## Arachidonoylcholine

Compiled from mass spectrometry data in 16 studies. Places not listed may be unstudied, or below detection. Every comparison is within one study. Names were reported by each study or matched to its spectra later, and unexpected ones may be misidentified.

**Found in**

blood plasma (Homo sapiens)  10 studies
blood serum (Homo sapiens)  2 studies
blood serum (Homo sapiens with Plasmodium falciparum)  1 study
blood plasma (Mus musculus)  1 study
blood serum (Mus musculus)  1 study
heart (Mus musculus)  1 study
blood plasma (Rattus norvegicus)  1 study

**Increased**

SC144 vs vehicle, both in monocrotaline rats — right ventricular free wall of adult male rats — 1.8× (n=10)

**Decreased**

obesity without neuropathy vs lean controls — blood plasma of obese adults vs blood plasma of lean adults without neuropathy — 2.2× (n=43)
obese with neuropathy vs lean controls — blood plasma of obese adults vs blood plasma of lean adults without neuropathy — 1.7× (n=43)